# Rattus norvegicus Twnk (Twinkle mtDNA helicase)

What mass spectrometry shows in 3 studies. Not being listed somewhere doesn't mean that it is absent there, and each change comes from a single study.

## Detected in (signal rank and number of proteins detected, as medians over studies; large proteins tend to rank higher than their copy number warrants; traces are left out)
  heart  #4000 of 6500 (2 studies, 3800 to 4200)
  INS-1E cells  #5100 of 10000 (1 study)

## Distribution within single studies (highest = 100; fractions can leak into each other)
  fractions of INS-1E cells: membranes 100, nucleus 85, whole 42, cytoplasm 26

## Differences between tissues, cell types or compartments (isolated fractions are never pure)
  cytoplasm vs total lysate [Rattus norvegicus INS-1E cells]: 2.1x lower (n=3)
  membrane fraction vs total lysate [Rattus norvegicus INS-1E cells]: 2x higher (n=3)
  nucleus vs total lysate [Rattus norvegicus INS-1E cells]: 1.9x higher (n=3)